Title: Bos taurus PMPCA, Mitochondrial-processing peptidase subunit alpha

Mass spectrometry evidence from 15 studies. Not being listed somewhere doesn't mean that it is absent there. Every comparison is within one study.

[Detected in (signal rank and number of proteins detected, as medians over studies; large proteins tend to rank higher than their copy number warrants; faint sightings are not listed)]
liver; #230 of 720 (1 study)
granulosa cells; #550 of 4100 (1 study)
myoblasts; #960 of 4800 (1 study)
kidney; #1100 of 5200 (1 study)
sperm; #890 of 1700 (3 studies, 800 to 1200)
rumen epithelium; #1400 of 3000 (1 study)
submandibular gland; #1500 of 3100 (1 study)
arcuate nucleus; #1900 of 4300 (1 study)
anterior pituitary; #2100 of 3800 (1 study)
soft palate epithelial cells (Bos taurus with Foot-and-mouth disease virus); #1700 of 2400 (1 study)
testis; #3000 of 4400 (1 study)

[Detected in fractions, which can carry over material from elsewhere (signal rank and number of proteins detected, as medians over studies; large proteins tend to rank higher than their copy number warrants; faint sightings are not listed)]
heart, mitochondria; #500 of 3500 (1 study)

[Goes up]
pregnancy month >7 vs month 1-2 — corpus luteum of German Fleckvieh dairy cows — 1.6-fold (n=8)